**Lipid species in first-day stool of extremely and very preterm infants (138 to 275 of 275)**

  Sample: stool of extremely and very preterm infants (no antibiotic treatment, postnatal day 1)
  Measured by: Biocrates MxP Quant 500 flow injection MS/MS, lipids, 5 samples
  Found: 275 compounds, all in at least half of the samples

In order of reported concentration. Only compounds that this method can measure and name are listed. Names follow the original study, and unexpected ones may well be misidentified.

| rank | metabolite | seen in |
| --- | --- | --- |
| 138 | TG 17:0_34:1 | 5/5 |
| 139 | TG 18:2_38:4 | 5/5 |
| 140 | Carnitine | 3/5 |
| 141 | TG 18:1_33:0 | 3/5 |
| 142 | PC 36:4 | 5/5 |
| 143 | PC O-36:1 | 5/5 |
| 144 | TG 18:1_35:2 | 3/5 |
| 145 | HexCer 18:2;O2/23:0 | 5/5 |
| 146 | Cer 18:2;O2/18:1 | 5/5 |
| 147 | PC 38:0 | 5/5 |
| 148 | TG 22:6_32:1 | 5/5 |
| 149 | TG 18:1_34:3 | 3/5 |
| 150 | PC 40:6 | 5/5 |
| 151 | TG 18:1_32:2 | 3/5 |
| 152 | PC O-34:0 | 5/5 |
| 153 | PC 36:3 | 5/5 |
| 154 | TG 22:5_34:1 | 4/5 |
| 155 | PC O-38:0 | 4/5 |
| 156 | CE 22:2 | 4/5 |
| 157 | TG 14:0_34:1 | 4/5 |
| 158 | TG 16:1_36:3 | 3/5 |
| 159 | TG 20:1_34:1 | 3/5 |
| 160 | Cer 18:0;O2/20:0 | 5/5 |
| 161 | TG 18:2_32:1 | 3/5 |
| 162 | TG 16:0_38:3 | 3/5 |
| 163 | TG 17:1_34:1 | 3/5 |
| 164 | Hex2Cer 18:1;O2/14:0 | 5/5 |
| 165 | TG 16:1_34:0 | 3/5 |
| 166 | TG 18:2_38:6 | 5/5 |
| 167 | TG 16:0_33:2 | 3/5 |
| 168 | TG 16:0_34:3 | 3/5 |
| 169 | DG 18:2_18:2 | 4/5 |
| 170 | TG 20:3_34:0 | 3/5 |
| 171 | PC 38:6 | 5/5 |
| 172 | LPC 18:1 | 5/5 |
| 173 | TG 20:4_32:1 | 5/5 |
| 174 | PC 28:1 | 4/5 |
| 175 | TG 18:2_38:5 | 5/5 |
| 176 | TG 20:3_32:0 | 3/5 |
| 177 | TG 20:3_34:2 | 3/5 |
| 178 | PC O-40:2 | 4/5 |
| 179 | PC O-36:0 | 4/5 |
| 180 | TG 20:5_36:2 | 5/5 |
| 181 | DG 18:0_20:4 | 5/5 |
| 182 | TG 20:3_36:3 | 3/5 |
| 183 | TG 20:1_34:2 | 3/5 |
| 184 | PC O-38:5 | 4/5 |
| 185 | PC O-34:2 | 5/5 |
| 186 | Hex3Cer 18:1;O2/26:1 | 5/5 |
| 187 | TG 22:5_34:2 | 5/5 |
| 188 | PC O-38:4 | 4/5 |
| 189 | TG 18:2_35:1 | 3/5 |
| 190 | TG 18:0_34:3 | 3/5 |
| 191 | TG 18:1_38:7 | 4/5 |
| 192 | PC O-36:2 | 4/5 |
| 193 | TG 18:2_33:1 | 3/5 |
| 194 | TG 20:5_34:1 | 4/5 |
| 195 | HexCer 18:1;O2/14:0 | 5/5 |
| 196 | TG 20:4_36:5 | 5/5 |
| 197 | TG 18:2_33:0 | 3/5 |
| 198 | TG 16:0_36:5 | 4/5 |
| 199 | TG 18:1_36:5 | 3/5 |
| 200 | DG 18:2_20:4 | 4/5 |
| 201 | TG 16:0_35:3 | 3/5 |
| 202 | TG 20:3_36:4 | 4/5 |
| 203 | TG 16:1_38:5 | 5/5 |
| 204 | DG 18:3_18:3 | 3/5 |
| 205 | DG 14:0_18:2 | 5/5 |
| 206 | DG 18:1_20:4 | 3/5 |
| 207 | TG 22:5_32:1 | 5/5 |
| 208 | PC O-36:4 | 5/5 |
| 209 | TG 17:0_36:3 | 3/5 |
| 210 | PC 38:5 | 5/5 |
| 211 | TG 18:2_35:2 | 3/5 |
| 212 | TG 22:4_34:2 | 4/5 |
| 213 | Cer 18:0;O2/26:1 | 4/5 |
| 214 | Hex3Cer 18:1;O2/20:0 | 5/5 |
| 215 | TG 22:4_32:0 | 4/5 |
| 216 | HexCer 18:2;O2/20:0 | 5/5 |
| 217 | TG 20:3_32:1 | 5/5 |
| 218 | TG 14:0_36:3 | 3/5 |
| 219 | TG 18:0_36:5 | 3/5 |
| 220 | PC O-30:1 | 3/5 |
| 221 | PC O-40:6 | 4/5 |
| 222 | LPC 18:2 | 3/5 |
| 223 | TG 16:1_38:4 | 3/5 |
| 224 | PC O-30:0 | 3/5 |
| 225 | PC O-36:5 | 4/5 |
| 226 | TG 20:4_30:0 | 5/5 |
| 227 | HexCer 16:1;O2/22:0 | 5/5 |
| 228 | PC O-38:6 | 4/5 |
| 229 | TG 20:4_33:2 | 3/5 |
| 230 | CAR 2:0 | 5/5 |
| 231 | PC 40:3 | 5/5 |
| 232 | PC O-36:3 | 4/5 |
| 233 | TG 16:1_36:4 | 3/5 |
| 234 | PC 40:4 | 4/5 |
| 235 | TG 17:1_36:4 | 3/5 |
| 236 | HexCer 18:2;O2/16:0 | 5/5 |
| 237 | PC O-38:3 | 4/5 |
| 238 | TG 16:0_37:3 | 3/5 |
| 239 | LPC 17:0 | 3/5 |
| 240 | TG 14:0_36:4 | 4/5 |
| 241 | DG 14:0_14:0 | 3/5 |
| 242 | LPC 20:4 | 3/5 |
| 243 | Hex2Cer 18:1;O2/26:1 | 5/5 |
| 244 | HexCer 18:2;O2/18:0 | 5/5 |
| 245 | PC O-40:3 | 4/5 |
| 246 | LPC 16:1 | 3/5 |
| 247 | PC O-32:2 | 4/5 |
| 248 | PC 36:6 | 4/5 |
| 249 | PC O-42:1 | 3/5 |
| 250 | PC 38:1 | 5/5 |
| 251 | TG 20:4_32:2 | 3/5 |
| 252 | TG 17:2_36:4 | 3/5 |
| 253 | PC O-40:5 | 4/5 |
| 254 | DG 18:1_20:3 | 3/5 |
| 255 | PC 42:1 | 3/5 |
| 256 | TG 18:3_32:1 | 3/5 |
| 257 | PC 36:5 | 4/5 |
| 258 | CAR 4:0 | 4/5 |
| 259 | HexCer 16:1;O2/24:0 | 5/5 |
| 260 | Cer 18:2;O2/14:0 | 5/5 |
| 261 | LPC 24:0 | 3/5 |
| 262 | TG 18:2_35:3 | 4/5 |
| 263 | PC O-34:3 | 4/5 |
| 264 | PC O-38:2 | 4/5 |
| 265 | TG 17:1_38:6 | 3/5 |
| 266 | PC 40:5 | 3/5 |
| 267 | TG 14:0_38:4 | 3/5 |
| 268 | Cer 18:0;O2/18:0 | 5/5 |
| 269 | PC 42:5 | 4/5 |
| 270 | PC 40:2 | 3/5 |
| 271 | TG 20:1_24:3 | 3/5 |
| 272 | TG 18:3_33:2 | 5/5 |
| 273 | Hex2Cer 18:1;O2/26:0 | 5/5 |
| 274 | PC 32:2 | 3/5 |
| 275 | TG 17:1_38:5 | 3/5 |